Schizosaccharomyces pombe trs120, Transport protein particle subunit trs120 [O14251]

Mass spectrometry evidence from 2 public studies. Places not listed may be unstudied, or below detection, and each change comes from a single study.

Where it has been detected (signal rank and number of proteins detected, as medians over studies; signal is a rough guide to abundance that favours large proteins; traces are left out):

- cultured cells; no. 2400 of 3600 (1 study)

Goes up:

- phosphate-free medium for 12 h vs before starvation, in Schizosaccharomyces pombe whole-cell lysates: 1.4x
- phosphate-free medium for 24 h vs before starvation, in Schizosaccharomyces pombe whole-cell lysates: 1.5x